## SAMHD1 – Deoxynucleoside triphosphate triphosphohydrolase SAMHD1 in Felis catus [A0ABI8AJ15]

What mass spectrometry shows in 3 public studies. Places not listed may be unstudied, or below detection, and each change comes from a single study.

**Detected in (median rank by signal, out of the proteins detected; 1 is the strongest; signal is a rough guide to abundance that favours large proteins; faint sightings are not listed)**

  renal medulla	no. 550 of 2400 (1 study)
  renal cortex	no. 700 of 2600 (1 study)
  connective tissue	no. 1200 of 1800 (1 study)
  oocytes	no. 1700 of 3200 (1 study)